LIP1 – Ceramide synthase subunit LIP1, Saccharomyces cerevisiae

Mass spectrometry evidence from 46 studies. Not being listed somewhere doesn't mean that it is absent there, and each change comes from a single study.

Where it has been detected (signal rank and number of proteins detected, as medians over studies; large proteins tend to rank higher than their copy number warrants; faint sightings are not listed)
cultured cells [#1600 of 3500 (33 studies, middle half 1500 to 1900)]
colonies [#1500 of 2500 (1 study)]

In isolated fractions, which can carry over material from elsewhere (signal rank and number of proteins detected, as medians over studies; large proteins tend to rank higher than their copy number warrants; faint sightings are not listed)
cultured cells, ER membranes, Elo3 immunoisolation [#120 of 2100 (1 study)]
cultured cells, ER membranes, Rtn1 immunoisolation [#300 of 1600 (1 study)]
cultured cells, nucleus [#660 of 3300 (1 study)]
cultured cells, vacuoles [#520 of 2000 (1 study)]
cultured cells, vacuolar membrane [#660 of 2600 (1 study)]
cultured cells, 6,000 g pellet [#820 of 4000 (1 study)]
cultured cells, carbonate-washed membranes [#860 of 2900 (1 study)]

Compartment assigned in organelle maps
endoplasmic reticulum [yeast cells]

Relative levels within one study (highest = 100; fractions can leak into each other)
fractions of cultured cells: ER membranes, Rtn1 immunoisolation 100, carbonate-washed membranes 22, crude membranes 8, whole 3
fractions of cultured cells: 100 kDa filter retentate 100
fractions of cultured cells: 6,000 g pellet 100, 3,000 g pellet 38, 12,000 g pellet 36, 1,000 g pellet 33, down to 24,000 g pellet 4

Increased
nitrogen limitation (C/N 50) vs carbon limitation — Saccharomyces cerevisiae chemostat cultures at dilution rate 0.2 per hour — 1.4x (n=2)
37 °C vs 23 °C in wild type — mitochondria isolated from Saccharomyces cerevisiae YPH499 cells — 2.4x (n=4)

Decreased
Zeocin vs untreated, in wild-type cells — chromatin fraction of alpha-factor G1-arrested Saccharomyces cerevisiae cells — 1.7x (n=3)
desiccated and rehydrated soluble fraction vs total lysate — clarified lysate of Saccharomyces cerevisiae BY4742 cells from log-phase culture — 14x (n=3)
prior heat shock vs no heat shock, 1 h glucose starvation — haploid Saccharomyces cerevisiae cells grown in SCD medium — 1.7x (n=4)
prior heat shock vs no heat shock, 1 h glucose starvation with antimycin A — haploid Saccharomyces cerevisiae cells grown in SCD medium — 1.9x (n=4)

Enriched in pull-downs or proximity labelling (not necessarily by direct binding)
His-Hsc82 pull-down vs untagged strain pull-down — cobalt-affinity pull-downs from UV-irradiated Saccharomyces cerevisiae W303 cells — quantified only in His-Hsc82 WT (n=3)

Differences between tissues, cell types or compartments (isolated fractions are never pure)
Elo3-isolated ER membranes vs whole cell lysate — Saccharomyces cerevisiae cells expressing Elo3 bait grown in SCD complete medium — 44x higher (n=3)
Rtn1-isolated ER membranes vs whole cell lysate — Saccharomyces cerevisiae cells expressing Rtn1 bait grown in SCD complete medium — 34x higher (n=3)

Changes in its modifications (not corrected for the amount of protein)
T5 phosphorylation (Q03579): rapamycin for 1 h vs untreated, in npr1 deletion cells — Saccharomyces cerevisiae cells grown in synthetic dextrose complete medium — 1.7x higher (n=3)